**Mnx1, Motor neuron and pancreas homeobox 1 in Rattus norvegicus [M0R6D8]**

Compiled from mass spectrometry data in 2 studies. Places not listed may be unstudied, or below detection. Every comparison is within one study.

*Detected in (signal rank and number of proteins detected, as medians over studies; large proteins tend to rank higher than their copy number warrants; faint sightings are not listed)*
INS-1E cells — rank 3300 of 10000 (1 study)
INS-1 cells — rank 3500 of 5000 (1 study)

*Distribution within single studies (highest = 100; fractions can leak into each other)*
fractions of INS-1E cells: cytoplasm 100, whole 59, membranes 16, nucleus 7

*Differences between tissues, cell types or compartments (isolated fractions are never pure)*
Rattus norvegicus INS-1E cells; membrane fraction vs total lysate: 4.3× lower (n=3)
Rattus norvegicus INS-1E cells; nucleus vs total lysate: 8.9× lower (n=3)